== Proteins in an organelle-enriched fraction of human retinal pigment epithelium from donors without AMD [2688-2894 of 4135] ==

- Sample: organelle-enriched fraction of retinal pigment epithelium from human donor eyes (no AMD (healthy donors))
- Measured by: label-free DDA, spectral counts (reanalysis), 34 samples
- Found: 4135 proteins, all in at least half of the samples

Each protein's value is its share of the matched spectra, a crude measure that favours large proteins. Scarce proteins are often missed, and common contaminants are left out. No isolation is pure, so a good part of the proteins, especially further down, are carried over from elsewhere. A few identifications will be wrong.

symbol	amount (ppm)	detected in	known location
HLA-DRB1	67	22/34	cell membrane and endoplasmic reticulum
ANKIB1	67	32/34	
TMEM143	67	32/34	membrane
ACP1	67	30/34	cytoplasm
PSEN1	67	34/34	endoplasmic reticulum and Golgi
TIMM8A	66	34/34	mitochondrion
NIF3L1	66	32/34	cytoplasm and nucleus
RRM2B	66	33/34	cytoplasm and nucleus
TMEM115	66	34/34	Golgi
ARSL	66	27/34	Golgi
FCGRT	66	33/34	cell membrane and endosome membrane
ANP32E	66	31/34	cytoplasm and nucleus
WNK2	66	30/34	cytoplasm and cell membrane
PTDSS1	66	34/34	endoplasmic reticulum
CIAO1	66	27/34	cytoplasm
COA6	66	33/34	mitochondrion
PGAP4	66	33/34	Golgi
NRBP1	66	30/34	cytoplasm and cell cortex
PRRC1	66	32/34	Golgi and cytoplasm
MON2	66	33/34	early endosome membrane
TIMM13	66	34/34	mitochondrion
PDPN	66	33/34	membrane and cell projection
RSU1	65	34/34	
GIGYF2	65	30/34	
ORMDL1	65	34/34	endoplasmic reticulum
MOCS1	65	30/34	
CNGA1	65	19/34	cell membrane
ATP5F1EP2	65	34/34	mitochondrion
WASF2	65	29/34	cytoplasm and cytoskeleton
CPEB4	65	23/34	cytoplasm and cell projection
CYB5R2	65	28/34	
P0DOX8	65	31/34	secreted and cell membrane
DAGLB	65	33/34	cell membrane
MRPL49	65	34/34	mitochondrion
CCAR2	65	26/34	nucleus and cytoplasm
ELOVL1	65	33/34	endoplasmic reticulum
PNPO	65	29/34	
NQO2	65	33/34	cytoplasm
NDC1	65	34/34	nucleus and nuclear pore complex
PTMA	65	30/34	nucleus
AGO1	65	27/34	cytoplasm and p-body
RNF31	65	28/34	cytoplasm
DEGS1	65	34/34	mitochondrion and endoplasmic reticulum
MRPL28	65	28/34	mitochondrion
MRPL16	65	33/34	mitochondrion
DNAJC1	64	31/34	endoplasmic reticulum and nucleus
RABGAP1L	64	31/34	cytoplasmic vesicle and early endosome
VPS52	64	29/34	Golgi and endosome membrane
PTP4A2	64	34/34	cell membrane and early endosome
SNCA	64	31/34	cytoplasm and membrane
NOP58	64	32/34	nucleus and nucleolus
MRPS28	64	34/34	mitochondrion
CRYAA	64	27/34	cytoplasm and nucleus
ARFGAP3	64	27/34	cytoplasm and Golgi
SCARA3	64	29/34	endoplasmic reticulum and Golgi
HECTD4	64	29/34	membrane
ATP10B	64	34/34	late endosome membrane and lysosome
CACNB2	64	29/34	cell membrane and sarcolemma
U2AF1	64	34/34	nucleus
BET1	64	34/34	endoplasmic reticulum and Golgi
VAMP7	64	31/34	cytoplasmic vesicle and secretory vesicle membrane
ARMCX1	64	30/34	mitochondrion
CEP131	64	31/34	cytoplasm and cytoskeleton
GYG1	63	33/34	cytoplasm and nucleus
RETREG2	63	31/34	endoplasmic reticulum
PYGL	63	26/34	cytoplasm and cytosol
CLCN6	63	31/34	late endosome membrane
CUL5	63	31/34	nucleus
UBE2L3	63	31/34	nucleus and cytoplasm
RBM25	63	31/34	nucleus and cytoplasm
ALDH1B1	63	31/34	mitochondrion
GFPT1	63	25/34	
MARCKS	63	32/34	cell membrane and cytoplasm
SET	63	33/34	cytoplasm and cytosol
NRBP2	63	31/34	cytoplasm
SGSH	63	34/34	lysosome
PCMTD2	63	31/34	cytoplasm
TMEM67	63	29/34	cell membrane and endoplasmic reticulum
ABCC10	63	32/34	cell membrane and basolateral cell membrane
PRKAG1	63	30/34	
EIF3M	63	32/34	cytoplasm
GNPTG	63	34/34	secreted and Golgi
RALY	63	29/34	nucleus
AGL	63	27/34	cytoplasm
MTPN	63	34/34	cytoplasm and nucleus
FLRT2	62	28/34	cell membrane and endoplasmic reticulum
TTN	62	34/34	cytoplasm and nucleus
COG3	62	34/34	Golgi
TUSC3	62	32/34	endoplasmic reticulum
C7	62	23/34	secreted and target cell membrane
TOMM5	62	33/34	mitochondrion
STAT5A	62	27/34	cytoplasm and nucleus
PEX2	62	30/34	peroxisome
AMBP	62	31/34	secreted and endoplasmic reticulum
PLPBP	62	31/34	
TUBB2B	62	28/34	cytoplasm and cytoskeleton
CORO1B	62	29/34	cytoplasm and cytoskeleton
NAGK	62	27/34	
MRPL3	62	32/34	mitochondrion
NEK9	62	23/34	cytoplasm and nucleus
SYNGR2	62	34/34	cytoplasmic vesicle membrane and cytoplasmic vesicle
ACIN1	62	31/34	nucleus and nucleoplasm
RELL1	62	32/34	cell membrane
MAN1B1	61	31/34	endoplasmic reticulum
PDLIM3	61	34/34	cytoplasm and myofibril
EHD4	61	26/34	early endosome membrane and recycling endosome membrane
PIP5K1B	61	31/34	cytoplasm and cytosol
DPY19L1	61	33/34	endoplasmic reticulum
TDRD7	61	27/34	cytoplasm
ARPC5L	61	34/34	cytoplasm and cytoskeleton
ABCA5	61	29/34	Golgi and lysosome
TMEM176B	61	30/34	nucleus
LANCL1	61	30/34	cytoplasm and cell membrane
IKBKG	61	24/34	cytoplasm and nucleus
LMBRD2	61	34/34	cell membrane
SLC22A6	61	28/34	basolateral cell membrane and basal cell membrane
TSPO	61	32/34	mitochondrion
LIMD1	61	23/34	cytoplasm and nucleus
TMEM50B	61	34/34	endoplasmic reticulum and Golgi
HNRNPA0	61	33/34	nucleus
MTSS1	61	32/34	cytoplasm and cytoskeleton
GLRX5	61	33/34	mitochondrion
SLC1A3	61	30/34	cell membrane
SLC9A9	61	33/34	late endosome membrane and early endosome membrane
YAP1	61	28/34	cytoplasm and nucleus
COMMD2	60	27/34	cytoplasm
CLDN23	60	32/34	cell junction and tight junction
CIAO2B	60	29/34	nucleus and cytoplasm
SNRPGP15	60	33/34	nucleus
PIKFYVE	60	31/34	endosome membrane and early endosome membrane
FGF2	60	33/34	secreted and nucleus
SIRT5	60	33/34	mitochondrion and cytoplasm
HDDC2	60	31/34	
GOLGA3	60	27/34	cytoplasm and Golgi
BORCS5	60	33/34	lysosome
EDIL3	60	27/34	secreted
DEFA3	60	29/34	secreted
STRN4	60	34/34	cytoplasm
GPD1L	60	29/34	cytoplasm
RPL29	60	34/34	cytoplasm
ST7	60	31/34	membrane
TMEM129	60	30/34	endoplasmic reticulum
SPARCL1	60	32/34	secreted and extracellular space
NAPRT	60	28/34	cytoplasm and cytosol
TMEM167A	60	34/34	Golgi
G6PC3	60	34/34	endoplasmic reticulum
MAN2B2	60	26/34	secreted
MRPS17	60	34/34	mitochondrion
MT-CO3	60	34/34	mitochondrion
PLA2G2A	59	23/34	secreted and cell membrane
SLC15A4	59	33/34	lysosome and endosome membrane
SFRP1	59	30/34	secreted
RASGRF2	59	25/34	cytoplasm and cell membrane
DPM3	59	34/34	endoplasmic reticulum
TMLHE	59	28/34	mitochondrion
FDPS	59	33/34	cytoplasm
TMEM14C	59	33/34	mitochondrion
PARL	59	33/34	mitochondrion and nucleus
SEC61G	59	34/34	endoplasmic reticulum
MIF	59	33/34	secreted and cytoplasm
CLN3	59	33/34	lysosome and late endosome
XYLT2	59	33/34	Golgi and secreted
UBR3	59	29/34	membrane
NEK7	59	21/34	nucleus and cytoplasm
SPG11	59	27/34	cytoplasm and cytosol
YIPF5	59	34/34	endoplasmic reticulum and Golgi
PLCH1	59	33/34	cytoplasm and membrane
RELCH	59	26/34	recycling endosome and Golgi
RABL6	59	24/34	cytoplasm and nucleus
HIGD2A	59	34/34	mitochondrion
TMEM35B	59	34/34	membrane
THNSL1	59	25/34	
GNAI3	59	34/34	cytoplasm and cell membrane
CNEP1R1	59	34/34	nucleus and cytoplasm
RBM4	59	32/34	nucleus and nucleolus
CHCHD2	58	33/34	nucleus and mitochondrion
RPS28	58	34/34	cytoplasm and cytosol
EMC6	58	34/34	endoplasmic reticulum
NEBL	58	33/34	cytoplasm
EWSR1	58	29/34	nucleus and cytoplasm
GBF1	58	29/34	Golgi and endoplasmic reticulum
GPD1	58	28/34	cytoplasm
DMAC2L	58	31/34	mitochondrion
BIN3	58	33/34	cytoplasm and cytoskeleton
YIF1A	58	27/34	endoplasmic reticulum and Golgi
SBF2	58	27/34	cytoplasm and perinuclear region
SNX30	58	27/34	early endosome membrane
SLC25A36	58	33/34	mitochondrion
TIMM23	58	34/34	mitochondrion
CD302	58	33/34	membrane and cell projection
CD55	58	26/34	cell membrane and secreted
CDKAL1	58	29/34	endoplasmic reticulum
WWOX	57	27/34	cytoplasm and nucleus
SDHD	57	33/34	mitochondrion
CRK	57	27/34	cytoplasm and cell membrane
TMEM59	57	31/34	late endosome membrane and lysosome
CYRIB	57	29/34	membrane and mitochondrion
ANKRD17	57	31/34	cytoplasm and nucleus
LGI1	57	29/34	secreted and synapse
MGAT2	57	26/34	Golgi
COG4	57	26/34	cytoplasm and cytosol
RABAC1	57	33/34	cell membrane and cytoplasm
MGST2	57	34/34	endoplasmic reticulum and microsome membrane
CACNG6	57	34/34	cell membrane
PEX12	57	30/34	peroxisome
MIGA1	57	30/34	mitochondrion
TCOF1	57	26/34	nucleus and nucleolus